## Arabidopsis thaliana At4g22505 Bifunctional inhibitor/lipid-transfer protein/seed storage 2S albumin superfamily protein [AT4G22505]

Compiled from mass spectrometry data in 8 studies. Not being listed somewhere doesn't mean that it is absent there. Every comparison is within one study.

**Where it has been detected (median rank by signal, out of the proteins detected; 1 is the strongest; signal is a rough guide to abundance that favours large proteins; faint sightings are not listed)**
• phyllosphere (Methylobacterium extorquens with Arabidopsis thaliana) | rank 160 of 2200 (1 study)
• root | rank 940 of 4700 (2 studies, 700 to 1200)
• seedling | rank 2100 of 5400 (3 studies, 910 to 2300)

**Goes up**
• Arabidopsis thaliana plants | nitrogen starvation vs control with nitrogen, in atg5 knockout | quantified only in atg5 N starvation (n=4)

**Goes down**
• roots of 21-day-old Arabidopsis thaliana Col-0 seedlings | 150 mM NaCl (24 h) vs control medium | 2.2-fold (n=3)

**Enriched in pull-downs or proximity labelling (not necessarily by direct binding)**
• AtGRP7 RNA-bait pull-downs from nuclear protein extract of Arabidopsis thaliana seedlings vs empty-bead pull-downs from nuclear protein extract of Arabidopsis thaliana seedlings | AtGRP7 RNA bait pull-down vs empty beads | quantified only in AtGRP7 RNA bait (n=4)